# DDX49 (RNA helicase) in Gallus gallus [A0A1D5PVV4]

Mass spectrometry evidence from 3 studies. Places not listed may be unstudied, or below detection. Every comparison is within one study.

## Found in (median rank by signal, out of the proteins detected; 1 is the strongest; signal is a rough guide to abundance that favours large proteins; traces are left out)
  chondrogenic micromass culture	rank 3100 of 5900 (1 study)
  DT40 cells	rank 3400 of 5100 (2 studies, 2700 to 4200)

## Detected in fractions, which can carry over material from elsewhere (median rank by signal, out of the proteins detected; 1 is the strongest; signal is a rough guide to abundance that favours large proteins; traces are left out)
  DT40 cells, chromatin	rank 1100 of 5700 (1 study)

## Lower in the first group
  chondrogenic micromass cultures from chicken embryonic limb bud chondroprogenitor cells | day 6 vs day 1 of chondrogenic culture | 1.7-fold (n=3)